DGDG 16:0_18:3

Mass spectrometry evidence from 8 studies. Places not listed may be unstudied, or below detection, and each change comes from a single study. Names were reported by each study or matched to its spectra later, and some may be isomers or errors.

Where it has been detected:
  aerial parts (Arabidopsis thaliana); 1 study
  shoot (Arabidopsis thaliana); 1 study
  edible part (Capsicum annuum); 1 study
  edible part (Daucus carota); 1 study
  fruit (Fragaria x ananassa); 1 study
  feces (Homo sapiens); 1 study
  stool (Homo sapiens); 1 study
  edible part (Lactuca sativa); 1 study
  feces (Mus musculus); 1 study
  cecum (Mus musculus with Escherichia coli); 1 study
  cecal contents (Mus musculus); 1 study
  stomach contents (Mus musculus); 1 study
  proximal small intestine contents (Mus musculus); 1 study
  mid small intestine contents (Mus musculus); 1 study
  colon contents (Mus musculus); 1 study
  edible part (Musa acuminata); 1 study
  edible part (Ocimum basilicum); 1 study
  leaf (Ocimum basilicum); 1 study
  aerial parts (Oryza sativa); 1 study
  edible part (Solanum lycopersicum); 1 study
  aerial parts (Solanum melongena); 1 study
  edible part (Spinacia oleracea); 1 study

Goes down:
  caecal contents of adult male conventional C57BL/6J mice | restraint stress (collected 45 min later) vs naive | 1.9× (n=7)
  upper-ground parts of 17-day-old Arabidopsis thaliana Col-0 plants grown on agar plates | heat stress (38 °C, 1 day) vs control (22 °C) | 1.5× (n=3)